# Protein content of FACS-sorted brain endothelial cells from adult mice [1-292 of 878]

Endothelial cells were isolated by fluorescence-activated cell sorting from the brains of adult mice, with equal numbers of males and females. The mice carried a tamoxifen-inducible endothelial Cre (Cdh5-CreERT2) and floxed alleles of Bag3, a co-chaperone that works with HSP70 in protein quality control. These animals received vehicle only, so Bag3 remained intact.

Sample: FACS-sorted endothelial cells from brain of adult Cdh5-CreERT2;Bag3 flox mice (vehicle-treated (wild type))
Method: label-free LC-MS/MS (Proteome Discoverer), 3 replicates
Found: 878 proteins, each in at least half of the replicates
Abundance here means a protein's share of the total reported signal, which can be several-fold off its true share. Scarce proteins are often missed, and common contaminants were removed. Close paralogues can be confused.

| Rank | Gene | Protein name | Amount (ppm) |
| --- | --- | --- | --- |
| 1 | H2bc14 | Histone H2B type 1-M | 160000 |
| 2 | Hist2h2aa1 | Histone H2A type 2-A | 130000 |
| 3 | H4c1 | Histone H4 | 89000 |
| 4 | Actb | Actin, cytoplasmic 1 | 20000 |
| 5 | Sptan1 | Spectrin alpha, non-erythrocytic 1 | 19000 |
| 6 | Sptbn1 | Spectrin beta chain, non-erythrocytic 1 | 17000 |
| 7 | Eci1 | Enoyl-CoA delta isomerase 1, mitochondrial | 15000 |
| 8 | H1-2 | Histone H1.2 | 14000 |
| 9 | Atp5f1b | ATP synthase F(1) complex catalytic subunit beta, mitochondrial | 9500 |
| 10 | H1-4 | Histone H1.4 | 9400 |
| 11 | Vim | Vimentin | 8800 |
| 12 | Slc2a1 | Solute carrier family 2, facilitated glucose transporter member 1 | 8300 |
| 13 | Myh9 | Myosin-9 | 8300 |
| 14 | Abcb1a | ATP-dependent translocase ABCB1 | 7100 |
| 15 | Atp5f1a | ATP synthase F(1) complex subunit alpha, mitochondrial | 5900 |
| 16 | Lmnb1 | Lamin-B1 | 5400 |
| 17 | Lmna | Prelamin-A/C | 5300 |
| 18 | Tuba1b | Tubulin alpha-1B chain | 5200 |
| 19 | H1-0 | Histone H1.0 | 5100 |
| 20 | Tubb4b | Tubulin beta-4B chain | 4500 |
| 21 | Cltc | Clathrin heavy chain | 4400 |
| 22 | Dsp | Desmoplakin | 4100 |
| 23 | Myh11 | Myosin-11 | 3900 |
| 24 | Ywhae | 14-3-3 protein epsilon | 3900 |
| 25 | Hspa8 | Heat shock cognate 71 kDa protein | 3800 |
| 26 | Tln1 | Talin-1 | 3700 |
| 27 | Flnb | Filamin-B | 3600 |
| 28 | H2az1 | Histone H2A.Z | 3500 |
| 29 | Jup | Junction plakoglobin | 3500 |
| 30 | Macroh2a1 | Core histone macro-H2A.1 | 3500 |
| 31 | Gpd2 | Glycerol-3-phosphate dehydrogenase | 3400 |
| 32 | Hspa5 | Endoplasmic reticulum chaperone BiP | 3400 |
| 33 | Flna | Filamin-A | 3300 |
| 34 | H3c14 | H3 clustered histone 14 | 3200 |
| 35 | Tpm3-rs7 | Tropomyosin 3, related sequence 7 | 3100 |
| 36 | Plec | Plectin | 2900 |
| 37 | Rps27a | Ubiquitin-ribosomal protein eS31 fusion protein | 2800 |
| 38 | Dpysl2 | Dihydropyrimidinase-like 2 | 2800 |
| 39 | Cavin1 | Caveolae-associated protein 1 | 2800 |
| 40 | Eef1a1 | Elongation factor 1-alpha 1 | 2700 |
| 41 | Myl6 | Myosin, light polypeptide 6, alkali, smooth muscle and non-muscle | 2700 |
| 42 | Vcl | Vinculin | 2700 |
| 43 | Pdia3 | Protein disulfide-isomerase A3 | 2700 |
| 44 | Hsp90b1 | Endoplasmin | 2500 |
| 45 | Aldh9a1 | 4-trimethylaminobutyraldehyde dehydrogenase | 2500 |
| 46 | Anxa5 | Annexin A5 | 2500 |
| 47 | Hnrnpa2b1 | Heterogeneous nuclear ribonucleoproteins A2/B1 | 2400 |
| 48 | Hspa12b | Heat shock 70 kDa protein 12B | 2300 |
| 49 | Actn4 | Alpha-actinin-4 | 2300 |
| 50 | Prdx1 | Peroxiredoxin-1 | 2200 |
| 51 | Hadha | Trifunctional enzyme subunit alpha, mitochondrial | 2000 |
| 52 | Nherf2 | Na(+)/H(+) exchange regulatory cofactor NHE-RF | 2000 |
| 53 | Aldh2 | Aldehyde dehydrogenase, mitochondrial | 1900 |
| 54 | Slc3a2 | Amino acid transporter heavy chain SLC3A2 | 1900 |
| 55 | Ahnak | AHNAK nucleoprotein | 1900 |
| 56 | Hspb1 | Heat shock protein beta-1 | 1900 |
| 57 | Hnrnpr | Heterogeneous nuclear ribonucleoprotein R | 1900 |
| 58 | Ncl | Nucleolin | 1800 |
| 59 | Tjp1 | Tight junction protein 1 | 1700 |
| 60 | Apoa1 | Apolipoprotein A-I | 1700 |
| 61 | Iqgap1 | Ras GTPase-activating-like protein IQGAP1 | 1700 |
| 62 | Aco2 | Aconitate hydratase, mitochondrial | 1700 |
| 63 | Gnai2 | Guanine nucleotide-binding protein G(i) subunit alpha-2 | 1700 |
| 64 | Myl12a | Myosin, light chain 12A, regulatory, non-sarcomeric | 1600 |
| 65 | Hsp90ab1 | Heat shock protein HSP 90-beta | 1600 |
| 66 | Msn | Moesin | 1600 |
| 67 | Ppia | Peptidyl-prolyl cis-trans isomerase A | 1500 |
| 68 | Mdh2 | Malate dehydrogenase, mitochondrial | 1400 |
| 69 | Hnrnpu | Heterogeneous nuclear ribonucleoprotein U | 1400 |
| 70 | Bsg | Basigin | 1400 |
| 71 | Maoa | Amine oxidase [flavin-containing] A | 1400 |
| 72 | Lamc1 | Laminin, gamma 1 | 1400 |
| 73 | Mbp | Myelin basic protein | 1400 |
| 74 | Itgb1 | Integrin beta-1 | 1300 |
| 75 | Esyt1 | Extended synaptotagmin-1 | 1300 |
| 76 | Dync1h1 | Cytoplasmic dynein 1 heavy chain 1 | 1300 |
| 77 | Hnrnpa3 | Heterogeneous nuclear ribonucleoprotein A3 | 1300 |
| 78 | Hnrnpk | Heterogeneous nuclear ribonucleoprotein K | 1300 |
| 79 | Calm2/Calm3/Calm1 | Calmodulin-2 | 1300 |
| 80 | P4hb | Protein disulfide-isomerase | 1300 |
| 81 | Hspd1 | 60 kDa heat shock protein, mitochondrial | 1300 |
| 82 | Glud1 | Glutamate dehydrogenase 1, mitochondrial | 1300 |
| 83 | H1-5 | Histone H1.5 | 1300 |
| 84 | Tubb5 | Tubulin beta-5 chain | 1200 |
| 85 | Rab11b | Ras-related protein Rab-11B | 1200 |
| 86 | Anxa2 | Annexin A2 | 1200 |
| 87 | Podxl | Podocalyxin | 1200 |
| 88 | Anxa3 | Annexin A3 | 1200 |
| 89 | Eno1 | Alpha-enolase | 1200 |
| 90 | Fabp5 | Fatty acid-binding protein 5 | 1200 |
| 91 | Cyb5r3 | NADH-cytochrome b5 reductase | 1200 |
| 92 | Etfb | Electron transfer flavoprotein subunit beta | 1100 |
| 93 | Lmnb2 | Lamin B2 | 1100 |
| 94 | Gapdh | Glyceraldehyde-3-phosphate dehydrogenase | 1100 |
| 95 | Tf | Serotransferrin | 1100 |
| 96 | Lamb2 | Laminin subunit beta-2 | 1100 |
| 97 | Vdac1 | Non-selective voltage-gated ion channel VDAC1 | 1100 |
| 98 | Serpinh1 | Serpin H1 | 1000 |
| 99 | Slc25a4 | ADP/ATP translocase 1 | 1000 |
| 100 | Ddx17 | RNA helicase | 990 |
| 101 | Ppib | Peptidyl-prolyl cis-trans isomerase B | 980 |
| 102 | Esyt2 | Extended synaptotagmin-2 | 970 |
| 103 | Ephx1 | Epoxide hydrolase 1 | 960 |
| 104 | Ca4 | Carbonic anhydrase 4 | 960 |
| 105 | Aldoa | Fructose-bisphosphate aldolase | 960 |
| 106 | Actn1 | Alpha-actinin-1 | 950 |
| 107 | Vcp | Transitional endoplasmic reticulum ATPase | 940 |
| 108 | Vdac2 | Non-selective voltage-gated ion channel VDAC2 | 940 |
| 109 | Pkm | Pyruvate kinase PKM | 930 |
| 110 | Atp1a1 | Sodium/potassium-transporting ATPase subunit alpha-1 | 930 |
| 111 | Rplp2 | Large ribosomal subunit protein P2 | 910 |
| 112 | Tmpo | Lamina-associated polypeptide 2, isoforms alpha/zeta | 890 |
| 113 | Itih2 | Inter-alpha-trypsin inhibitor heavy chain H2 | 880 |
| 114 | Acadl | Long-chain specific acyl-CoA dehydrogenase, mitochondrial | 870 |
| 115 | Myo1c | Unconventional myosin-Ic | 870 |
| 116 | Rap1a | Ras-related protein Rap-1A | 870 |
| 117 | Hnrnpm | Heterogeneous nuclear ribonucleoprotein M | 850 |
| 118 | Calr | Calreticulin | 840 |
| 119 | Tgm2 | Protein-glutamine gamma-glutamyltransferase 2 | 840 |
| 120 | Eef2 | Elongation factor 2 | 830 |
| 121 | Hnrnph1 | Heterogeneous nuclear ribonucleoprotein H1 | 810 |
| 122 | Ilf3 | Interleukin enhancer-binding factor 3 | 810 |
| 123 | Sorbs2 | Sorbin and SH3 domain containing 2 | 790 |
| 124 | Ran | GTP-binding nuclear protein Ran | 790 |
| 125 | Capza1 | F-actin-capping protein subunit alpha-1 | 780 |
| 126 | Cs | Citrate synthase, mitochondrial | 770 |
| 127 | Prdx2 | Peroxiredoxin-2 | 770 |
| 128 | Sfpq | Splicing factor proline/glutamine rich (polypyrimidine tract binding protein associated) | 740 |
| 129 | Ctnna1 | Catenin alpha-1 | 730 |
| 130 | Ogdh | 2-oxoglutarate dehydrogenase complex component E1 | 730 |
| 131 | Serpinc1 | Antithrombin-III | 720 |
| 132 | Tfrc | Transferrin receptor protein 1 | 720 |
| 133 | Hk1 | Hexokinase-1 | 710 |
| 134 | Rpn1 | Dolichyl-diphosphooligosaccharide--protein glycosyltransferase subunit 1 | 700 |
| 135 | Immt | MICOS complex subunit Mic60 | 700 |
| 136 | Ctnnd1 | Catenin delta 1 | 690 |
| 137 | Rab7a | Ras-related protein Rab-7a | 680 |
| 138 | Pabpc1 | Polyadenylate-binding protein 1 | 680 |
| 139 | Septin2 | Septin-2 | 680 |
| 140 | Hadhb | Trifunctional enzyme subunit beta, mitochondrial | 670 |
| 141 | Hnrnpd | Heterogeneous nuclear ribonucleoprotein D0 | 660 |
| 142 | Ptbp1 | Polypyrimidine tract binding protein 1 | 660 |
| 143 | Rab1a | Ras-related protein Rab-1A | 650 |
| 144 | Slc25a5 | ADP/ATP translocase 2 | 650 |
| 145 | Hnrnpl | Heterogeneous nuclear ribonucleoprotein L | 650 |
| 146 | Ywhaz | 14-3-3 protein zeta/delta | 640 |
| 147 | Septin11 | Septin | 640 |
| 148 | Canx | Calnexin | 630 |
| 149 | Utrn | Utrophin | 620 |
| 150 | Uqcrc1 | Cytochrome b-c1 complex subunit 1, mitochondrial | 610 |
| 151 | Cav1 | Caveolin-1 | 590 |
| 152 | Ddx5 | Probable ATP-dependent RNA helicase DDX5 | 590 |
| 153 | Ctnnb1 | Catenin beta-1 | 590 |
| 154 | Hnrnpc | Heterogeneous nuclear ribonucleoproteins C1/C2 | 570 |
| 155 | Uqcrc2 | Cytochrome b-c1 complex subunit 2, mitochondrial | 560 |
| 156 | Cfl1 | Cofilin-1 | 560 |
| 157 | Phb1 | Prohibitin 1 | 550 |
| 158 | Rps3 | Small ribosomal subunit protein uS3 | 550 |
| 159 | Rpsa | Small ribosomal subunit protein uS2 | 550 |
| 160 | Atp2a2 | Sarcoplasmic/endoplasmic reticulum calcium ATPase 2 | 540 |
| 161 | Rps8 | Small ribosomal subunit protein eS8 | 540 |
| 162 | Rpl7a | Large ribosomal subunit protein eL8 | 540 |
| 163 | Hmgcs2 | Hydroxymethylglutaryl-CoA synthase, mitochondrial | 520 |
| 164 | Hnrnpa1 | Heterogeneous nuclear ribonucleoprotein A1 | 520 |
| 165 | Hspa9 | Stress-70 protein, mitochondrial | 520 |
| 166 | Rps9 | Small ribosomal subunit protein uS4 | 520 |
| 167 | Ldha | L-lactate dehydrogenase | 510 |
| 168 | Ehd2 | EH domain-containing protein 2 | 510 |
| 169 | Rpl6 | Large ribosomal subunit protein eL6 | 510 |
| 170 | Arg1 | Arginase-1 | 500 |
| 171 | Gstm1 | Glutathione S-transferase | 500 |
| 172 | Acadvl | Very long-chain specific acyl-CoA dehydrogenase, mitochondrial | 500 |
| 173 | A2m | Alpha-2-macroglobulin-P | 490 |
| 174 | Cyb5a | Cytochrome b5 | 490 |
| 175 | Atp5f1c | ATP synthase F(1) complex subunit gamma, mitochondrial | 490 |
| 176 | Tjp2 | Tight junction protein 2 | 490 |
| 177 | Dnm2 | dynamin GTPase | 470 |
| 178 | Tns1 | Tensin-1 | 470 |
| 179 | Tpm4 | Tropomyosin alpha-4 chain | 460 |
| 180 | Itga1 | Integrin alpha-1 | 460 |
| 181 | Smc3 | Structural maintenance of chromosomes protein 3 | 460 |
| 182 | Cnp | 2',3'-cyclic-nucleotide 3'-phosphodiesterase | 460 |
| 183 | Ckb | Creatine kinase B-type | 460 |
| 184 | Itga6 | Integrin alpha 6 | 460 |
| 185 | Anxa6 | Annexin A6 | 460 |
| 186 | Krt19 | Keratin, type I cytoskeletal 19 | 450 |
| 187 | Rplp0 | Large ribosomal subunit protein uL10 | 450 |
| 188 | Ehd4 | EH domain-containing protein 4 | 450 |
| 189 | Elavl1 | ELAV-like protein 1 | 440 |
| 190 | Vat1 | Synaptic vesicle membrane protein VAT-1 homolog | 420 |
| 191 | Calu | Calumenin | 420 |
| 192 | Mtco2 | Cytochrome c oxidase subunit 2 | 420 |
| 193 | Cct3 | T-complex protein 1 subunit gamma | 420 |
| 194 | Got2 | Aspartate aminotransferase, mitochondrial | 420 |
| 195 | Rpl12 | Large ribosomal subunit protein uL11 | 420 |
| 196 | Pgrmc1 | Membrane-associated progesterone receptor component 1 | 410 |
| 197 | Rpl7 | Large ribosomal subunit protein uL30 | 410 |
| 198 | H2-D1 | Histocompatibility 2, D region locus 1 | 410 |
| 199 | Decr1 | 2,4-dienoyl-CoA reductase [(3E)-enoyl-CoA-producing], mitochondrial | 410 |
| 200 | Cycs | Cytochrome c, somatic | 400 |
| 201 | Cbx1 | Chromobox protein homolog 1 | 400 |
| 202 | H2bc26 | Histone H2B type 3-B | 400 |
| 203 | Rasip1 | Ras-interacting protein 1 | 400 |
| 204 | Hnrnpf | Heterogeneous nuclear ribonucleoprotein F | 400 |
| 205 | Tmed10 | Transmembrane emp24 domain-containing protein 10 | 400 |
| 206 | Sod1 | Superoxide dismutase [Cu-Zn] | 400 |
| 207 | Pgk1 | Phosphoglycerate kinase 1 | 390 |
| 208 | Fubp1 | Far upstream element (FUSE) binding protein 1 | 390 |
| 209 | Cyp2d22 | Cytochrome P450 | 390 |
| 210 | Macroh2a2 | Core histone macro-H2A.2 | 390 |
| 211 | Pdia6 | Protein disulfide-isomerase A6 | 390 |
| 212 | Hadh | Hydroxyacyl-coenzyme A dehydrogenase, mitochondrial | 380 |
| 213 | Hmgb1 | High mobility group protein B1 | 380 |
| 214 | Rps2 | Small ribosomal subunit protein uS5 | 380 |
| 215 | Nid1 | Nidogen-1 | 370 |
| 216 | Sorbs1 | Sorbin and SH3 domain containing 1 | 370 |
| 217 | Srsf3 | Serine/arginine-rich splicing factor 3 | 370 |
| 218 | Prdx3 | Thioredoxin-dependent peroxide reductase, mitochondrial | 370 |
| 219 | Cyc1 | Cytochrome c1, heme protein, mitochondrial | 360 |
| 220 | Numa1 | Nuclear mitotic apparatus protein 1 | 360 |
| 221 | Anxa7 | Annexin | 360 |
| 222 | Sf3b3 | Splicing factor 3B subunit 3 | 360 |
| 223 | Ehd1 | EH domain-containing protein 1 | 350 |
| 224 | Myh10 | Myosin, heavy polypeptide 10, non-muscle | 350 |
| 225 | Dhx9 | RNA helicase | 350 |
| 226 | Cavin2 | Caveolae-associated protein 2 | 350 |
| 227 | Apmap | Adipocyte plasma membrane-associated protein | 340 |
| 228 | Ocln | Occludin | 340 |
| 229 | Rpl17 | Large ribosomal subunit protein uL22 | 330 |
| 230 | Ddx39b | Spliceosome RNA helicase Ddx39b | 330 |
| 231 | Mecp2 | Methyl-CpG-binding protein 2 | 330 |
| 232 | Nme1 | Nucleoside diphosphate kinase A | 330 |
| 233 | Cav2 | Caveolin-2 | 330 |
| 234 | Snrpd3 | Small nuclear ribonucleoprotein Sm D3 | 320 |
| 235 | Srsf5 | Serine and arginine-rich splicing factor 5 | 320 |
| 236 | Stx12 | Syntaxin-12 | 320 |
| 237 | Rps13 | Small ribosomal subunit protein uS15 | 320 |
| 238 | Entpd1 | Ectonucleoside triphosphate diphosphohydrolase 1 | 320 |
| 239 | Ca2 | Carbonic anhydrase 2 | 320 |
| 240 | Atp1a3 | Sodium/potassium-transporting ATPase subunit alpha | 320 |
| 241 | Gnas | Guanine nucleotide-binding protein G(s) subunit alpha isoforms XLas | 320 |
| 242 | Hnrnpab | Heterogeneous nuclear ribonucleoprotein A/B | 320 |
| 243 | Rps4x | Small ribosomal subunit protein eS4 | 310 |
| 244 | Cat | Catalase | 310 |
| 245 | Vps35 | Vacuolar protein sorting-associated protein 35 | 310 |
| 246 | Myl9 | Myosin regulatory light polypeptide 9 | 310 |
| 247 | Dld | Dihydrolipoyl dehydrogenase, mitochondrial | 310 |
| 248 | Fus | RNA-binding protein FUS | 310 |
| 249 | Samhd1 | Deoxynucleoside triphosphate triphosphohydrolase SAMHD1 | 310 |
| 250 | Capza2 | F-actin-capping protein subunit alpha-2 | 300 |
| 251 | Cox4i1 | Cytochrome c oxidase subunit 4 isoform 1, mitochondrial | 300 |
| 252 | Purb | Transcriptional regulator protein Pur-beta | 300 |
| 253 | Ddost | Dolichyl-diphosphooligosaccharide--protein glycosyltransferase 48 kDa subunit | 300 |
| 254 | Pdia4 | Protein disulfide-isomerase A4 | 300 |
| 255 | Rpl13 | Large ribosomal subunit protein eL13 | 300 |
| 256 | Anp32a | Acidic leucine-rich nuclear phosphoprotein 32 family member A | 290 |
| 257 | Ganab | Neutral alpha-glucosidase AB | 290 |
| 258 | Ckap4 | Cytoskeleton-associated protein 4 | 290 |
| 259 | Tufm | Elongation factor Tu, mitochondrial | 290 |
| 260 | Srsf1 | Serine/arginine-rich splicing factor 1 | 290 |
| 261 | Tagln | Transgelin | 290 |
| 262 | Tkt | Transketolase | 290 |
| 263 | Pdxk | Pyridoxal kinase | 290 |
| 264 | Arf3 | ADP-ribosylation factor 3 | 290 |
| 265 | Acat1 | Acetyl-CoA acetyltransferase, mitochondrial | 290 |
| 266 | Prpf8 | Pre-mRNA-processing-splicing factor 8 | 290 |
| 267 | Capn2 | Calpain-2 catalytic subunit | 280 |
| 268 | Pdhb | Pyruvate dehydrogenase E1 component subunit beta, mitochondrial | 280 |
| 269 | Hyou1 | Hypoxia up-regulated protein 1 | 280 |
| 270 | Gdi2 | Rab GDP dissociation inhibitor beta | 280 |
| 271 | Acaa2 | 3-ketoacyl-CoA thiolase, mitochondrial | 280 |
| 272 | Idh2 | Isocitrate dehydrogenase [NADP], mitochondrial | 280 |
| 273 | Dlat | Dihydrolipoyllysine-residue acetyltransferase component of pyruvate dehydrogenase complex, mitochondrial | 280 |
| 274 | Rpl11 | Large ribosomal subunit protein uL5 | 280 |
| 275 | Slc25a3 | Solute carrier family 25 member 3 | 270 |
| 276 | Rps25 | Small ribosomal subunit protein eS25 | 270 |
| 277 | Rpl4 | Large ribosomal subunit protein uL4 | 270 |
| 278 | Tmem109 | Voltage-gated monoatomic cation channel TMEM109 | 260 |
| 279 | Slc4a1 | Band 3 anion transport protein | 260 |
| 280 | Capzb | F-actin-capping protein subunit beta | 260 |
| 281 | Slc25a12 | Electrogenic aspartate/glutamate antiporter SLC25A12, mitochondrial | 260 |
| 282 | Ilk | Scaffold protein ILK | 260 |
| 283 | Pecam1 | Platelet/endothelial cell adhesion molecule 1 | 260 |
| 284 | Arhgdia | Rho GDP-dissociation inhibitor 1 | 260 |
| 285 | Mylk | Myosin light chain kinase, smooth muscle | 250 |
| 286 | Eef1g | Elongation factor 1-gamma | 250 |
| 287 | Rpl26 | Large ribosomal subunit protein uL24 | 250 |
| 288 | Rpn2 | Dolichyl-diphosphooligosaccharide--protein glycosyltransferase subunit 2 | 250 |
| 289 | Rps15a | Small ribosomal subunit protein uS8 | 250 |
| 290 | Hip1 | Huntingtin-interacting protein 1 | 250 |
| 291 | Khsrp | Far upstream element-binding protein 2 | 250 |
| 292 | Hp1bp3 | Heterochromatin protein 1-binding protein 3 | 250 |

The glucose transporter GLUT1 (Slc2a1) and the efflux pump P-glycoprotein (Abcb1a), both hallmarks of blood-brain barrier endothelium, are among the most abundant non-histone proteins. The list also includes caveolar Cavin1 and the junctional protein plakoglobin. Smooth-muscle myosin-11 points to some carry-over of vascular smooth muscle or pericytes.